== Drosophila melanogaster Mst57Da Accessory gland-specific peptide 57Da ==

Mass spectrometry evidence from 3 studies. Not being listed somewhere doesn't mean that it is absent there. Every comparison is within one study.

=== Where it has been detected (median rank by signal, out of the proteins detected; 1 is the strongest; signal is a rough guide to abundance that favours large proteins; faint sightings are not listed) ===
female reproductive tract: no. 3 of 1700 (1 study)
male accessory gland: no. 3 of 1500 (1 study)
testis: no. 1300 of 5700 (1 study)

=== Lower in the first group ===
whole Drosophila melanogaster flies | germ-free vs conventionally reared | 1.9× (n=3)